**Coatomer subunit gamma-2 (copg2), Danio rerio**

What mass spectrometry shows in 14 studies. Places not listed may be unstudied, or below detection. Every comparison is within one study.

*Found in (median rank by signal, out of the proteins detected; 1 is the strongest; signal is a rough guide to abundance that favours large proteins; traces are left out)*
* retina [no. 130 of 1300 (1 study)]
* gastrointestinal tract [no. 180 of 1700 (1 study)]
* PAC2 cells [no. 750 of 6400 (1 study)]
* embryo [no. 870 of 5700 (2 studies, 620 to 1100)]
* atrium [no. 910 of 5300 (1 study)]
* ventricle [no. 920 of 5000 (1 study)]
* larva [no. 790 of 3700 (2 studies, 560 to 1000)]
* sperm [no. 1000 of 4700 (1 study)]
* liver [no. 1100 of 5200 (1 study)]
* brain [no. 500 of 800 (1 study)]
* endothelial cells [no. 940 of 2000 (1 study)]
* larval trunk [no. 1800 of 5700 (1 study)]
* eye [no. 1300 of 2700 (1 study)]